# Cytosolic Fe-S cluster assembly factor NUBP2 (NUBP2) in Gallus gallus

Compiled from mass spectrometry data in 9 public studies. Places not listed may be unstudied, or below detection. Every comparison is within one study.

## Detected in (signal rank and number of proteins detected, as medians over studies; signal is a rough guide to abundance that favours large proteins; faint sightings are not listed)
- liver | rank 1200 of 5300 (1 study)
- midbrain | rank 1500 of 5800 (1 study)
- DF-1 cells | rank 1200 of 2800 (1 study)
- DF-1 cells (Gallus gallus with Infectious bursal disease virus) | rank 1300 of 2900 (1 study)
- DT40 cells | rank 1800 of 5100 (2 studies, 1300 to 2400)
- bursa of Fabricius (Gallus gallus with Reticuloendotheliosis virus) | rank 2900 of 5600 (1 study)
- chondrogenic micromass culture | rank 3300 of 5900 (1 study)
- brain | rank 3400 of 6300 (1 study)

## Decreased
- day 6 vs day 1 of chondrogenic culture — chondrogenic micromass cultures from chicken embryonic limb bud chondroprogenitor cells — 3-fold (n=3)

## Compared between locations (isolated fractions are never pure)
- migrasomes (collagen) vs cell body — Gallus gallus embryo cells — 1.3-fold lower (n=3)
- migrasomes (trypsin) vs cell body — Gallus gallus embryo cells — 1.5-fold lower (n=2)